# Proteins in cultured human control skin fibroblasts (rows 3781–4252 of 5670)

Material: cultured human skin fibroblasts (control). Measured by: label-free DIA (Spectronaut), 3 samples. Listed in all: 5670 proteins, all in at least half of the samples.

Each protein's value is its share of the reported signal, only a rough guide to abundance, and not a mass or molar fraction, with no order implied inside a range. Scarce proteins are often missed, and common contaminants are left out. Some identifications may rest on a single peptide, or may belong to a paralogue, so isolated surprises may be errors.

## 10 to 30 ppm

AAAS
AAR2
AATF
ACAD8
ACOX3
ADAM12
AFG2B
AGO2
AHNAK2
AHR
AK4
AKAP8L
AKT2
AKTIP
ALG14
ANAPC4
ANAPC5
ANKMY2
AP2S1
AP4M1
AP5Z1
ARF1
ARHGEF1
ARL6IP4
AS3MT
ATL1
ATP11A
ATP6V1F
ATPAF2
B4GALT4
BABAM1
BAG5
BBS2
BCAR1
BCAS3
BCAT2
BDH1
BLOC1S4
BLTP3B
BMP2K
C1GALT1C1
C1R
C1S
C6orf89
CAB39L
CALCOCO1
CALHM2
CAMSAP2
CASTOR2
CCDC12
CCDC127
CCDC186
CD58
CD99
CDA
CDC27
CDK17
CDS2
CEP170
CEP97
CERS5
CES2
CHD2
CHMP2B
CHPF
CHRAC1
CHST3
CISD1
CISD3
CMTR1
CNRIP1
COG3
COMMD5
COX15
CPM
CRBN
CRLF3
CRYZL1
CTDSP1
CTDSPL2
CWC15
CWF19L1
CXCL12
CYLD
CYP27A1
CYP2U1
DAG1
DBN1
DBT
DCAF13
DCLK1
DCLK2
DCP1B
DCTN1
DDX19B
DDX3X
DENND10
DHTKD1
DIPK2A
DLGAP4
DMAC2L
DNAJB12
DNAJB14
DOCK11
DOLK
DOP1B
DPF2
DPM3
DSTYK
DYNLL2
E2F4
EEFSEC
EFEMP1
EFL1
EIF2D
EIF5A2
EMILIN2
ERAL1
ERF
ERI1
EXT1
EXT2
FAM8A1
FMNL3
FN3K
FUCA2
FYN
FZD6
G3BP2
GABPB1
GAN
GATAD2A
GIGYF2
GLCE
GLMP
GNL3L
GOLGA5
GOLM1
GPD1L
GTF3C3
GTPBP6
GXYLT1
HCFC1
HDHD2
HECTD4
HECW2
HERPUD1
HGFAC
HGH1
HLA-E
HNMT
HPF1
HS2ST1
HSD17B7
IDH3G
IDI1
IFIT1
IFIT3
IFNGR1
IFT140
IKBKG
INTS10
INTS5
iRT-Kit_WR_c
iRT-Kit_WR_e
ISY1
ITPR2
IVD
JPT1
KANK1
KATNIP
KEAP1
KIF3B
KLHL21
KLHL42
KLHL9
KNTC1
KPTN
KRR1
LACC1
LAMA4
LAYN
LDLRAP1
LEO1
LIMCH1
LOXL1
LPCAT3
LPGAT1
LRCH4
LRRC32
LRWD1
LSAMP
LUZP1
LXN
LYRM7
MAD2L1
MAGED1
MANEA
MAP3K2
MARCKSL1
MBLAC2
MCAM
MCUR1
ME3
MED25
MFAP1
MGRN1
MIB1
MIX23
MKI67
MKLN1
MMAA
MMADHC
MON1B
MORC3
MOSPD2
MPHOSPH10
MPHOSPH6
MPP1
MRAS
MRE11
MRM1
MRM3
MRPL33
MRPS25
MTA3
MTERF4
MTFR1L
MTHFD2
MTMR14
MTRES1
MUL1
MYO10
NAA16
NAB2
NBN
NBR1
NCEH1
NCK2
NCOR2
NDOR1
NDUFA10
NDUFA11
NDUFAF1
NEGR1
NELFA
NFYB
NOL7
NOMO1
NOP16
NPTX1
NR2C2AP
NRM
NSMCE1
NSUN2
NTM
NUCKS1
NUP107
OARD1
OGFOD3
OMA1
OSMR
OTUD4
OTUD7B
PACS2
PACSIN3
PAIP1
PALM2AKAP2
PALS1
PANK2
PAPOLA
PARP10
PARVB
PBX1
PDCD1LG2
PDE4DIP
PDZD11
PEX5
PGAP6
PHAF1
PHKA2
PHKB
PHLDB1
PI4K2B
PIGN
PIK3R2
PISD
PITPNC1
PLAUR
PLIN2
PLS3
POLR1A
POSTN
PPOX
PPP2R2A
PPP2R5B
PPTC7
PRKCSH
PRPF39
PRPF40A
PRSS23
PSMB10
PSMC5
PSPC1
PSTPIP2
PTGR3
PTRH1
PTRHD1
PUS7
PXMP4
PYROXD2
QRSL1
R3HDM4
RAB11A
RAB2B
RAB35
RAB7B
RAD1
RANBP10
RAP1B
RAP2A
RB1
RBM24/RBM38
RBM27
RBM33
RCAN2
REEP3
RELL1
REXO4
RFC1
RFC2
RGS3
RHBDD1
RHBDF1
RHOB
RING1
RNF123
RNF41
RPP38
RPRD1A
RPS20
RRM2
RRP8
RSF1
RTF2
RTN2
RWDD2B
RXRB
S1PR2
SACS
SAMD1
SAMD4A
SARM1
SBF2
SCAF1
SCARB1
SCRIB
SDAD1
SDHD
SDR39U1
SEC22A
SELENBP1
SELENOM
SELENOS
SEPTIN7
SERPINE1
SGCG
SH3D19
SIPA1L3
SLC16A7
SLC35B1
SLC37A3
SLC38A5
SLC39A1
SMAD5
SMARCA4
SMARCC1
SMC4
SMNDC1
SNTA1
SNX33
SOAT1
SOD3
SORT1
SPATA20
SPPL2B
SRRT
SRSF4
STAMBPL1
STARD7
STAT5B
STK11IP
STXBP4
STXBP6
SUMO3
SYNRG
SYPL2
SYTL2
TANK
TATDN1
TBC1D22A
TBCK
TEAD1
TECPR2
TERF2
TFB1M
TIMMDC1
TMA16
TMCO4
TMEM167B
TMEM168
TMEM175
TMEM222
TMEM259
TMEM62
TMEM9
TNFRSF1A
TNRC6B
TNS3
TNXB
TOM1L1
TOP3B
TOR2A
TRA2A
TRADD
TRAF2
TRAF7
TRAPPC10
TRAPPC2/TRAPPC2B
TRAPPC9
TREX1
TRPS1
TRRAP
TRUB1
TSPAN10
TSPYL5
TSR3
TTC28
TTC5
TXNDC9
TXNRD1
TYMP
TYW5
UBAP1
UBAP2
UBAP2L
UBE2D3
UBTD2
ULBP2
URB2
USP25
USP32
USP8
UST
VPS33B
WARS2
WDFY2
WDFY3
WDR74
WEE1
WIPF2
WNK1
WRAP53
XIAP
XRCC4
ZDHHC13
ZDHHC5
ZFAND6
ZMAT3
ZNF593
ZNRD2
ZYG11B